**Chlamydomonas reinhardtii proteome after one hour of TOR inhibition with AZD8055**

Cultures of Chlamydomonas reinhardtii grown in the light on TAP medium were treated with 700 nM AZD8055, an ATP-competitive inhibitor of the TOR kinase. Whole-cell protein from cultures harvested at dosing was compared with protein from cultures harvested 60 minutes later. TOR is a conserved regulator of growth, translation and autophagy, and in this alga it is also linked to triacylglycerol accumulation.

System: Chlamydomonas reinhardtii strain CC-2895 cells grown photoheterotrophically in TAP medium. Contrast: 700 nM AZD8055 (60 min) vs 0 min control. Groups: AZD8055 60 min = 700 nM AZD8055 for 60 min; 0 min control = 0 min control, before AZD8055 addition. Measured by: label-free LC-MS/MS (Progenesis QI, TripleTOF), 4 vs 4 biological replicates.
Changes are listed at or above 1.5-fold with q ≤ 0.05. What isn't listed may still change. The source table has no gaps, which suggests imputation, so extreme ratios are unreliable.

Of 1331 proteins tested, 3 were higher and 2 lower in “AZD8055 60 min” than in “0 min control”.

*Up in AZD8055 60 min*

| gene | accession | name | fold change | same direction in | q |
| --- | --- | --- | --- | --- | --- |
| CHLRE_07g350750v5 | A0A2K3DLA1 | Ubiquinol oxidase | 3.9× | 4/4 | 6e-06 |
| RSZ22 | A8J4I2 | SR protein factor | 1.6× | 4/4 | 0.02 |
| CHLRE_03g180250v5 | A8IDE6 | Myo-inositol-1-phosphate synthase | 1.5× | 4/4 | 5e-05 |

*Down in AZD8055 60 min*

| gene | accession | protein name | fold change | same direction in | q |
| --- | --- | --- | --- | --- | --- |
| CHLRE_03g172950v5 | A0A2K3DX78 | Uncharacterized protein | 3.2× | 4/4 | 0.009 |
| CHLRE_12g510050v5 | A0A2K3D2M2 | magnesium-protoporphyrin IX monomethyl ester (oxidative) cyclase | 1.7× | 4/4 | 7e-06 |

Protein abundance barely shifts within the hour, as expected over a period too short for much turnover. The clearest increase is in a ubiquinol oxidase, a mitochondrial alternative oxidase that lets electrons bypass complexes III and IV. The reference is cells at time zero and not a DMSO-treated culture sampled at 60 minutes, so effects of elapsed time cannot be fully separated from those of the drug.